== DGDG 18:0_18:3 ==

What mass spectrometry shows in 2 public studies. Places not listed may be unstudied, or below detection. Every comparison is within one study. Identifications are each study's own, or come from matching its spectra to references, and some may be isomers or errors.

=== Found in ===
- aerial parts (Arabidopsis thaliana): 1 study
- shoot (Arabidopsis thaliana): 1 study
- fruit (Fragaria x ananassa): 1 study
- leaf (Lactuca sativa): 1 study
- fruit (Malus domestica): 1 study
- leaf (Ocimum basilicum): 1 study
- aerial parts (Oryza sativa): 1 study
- fruit (Solanum lycopersicum): 1 study
- aerial parts (Solanum melongena): 1 study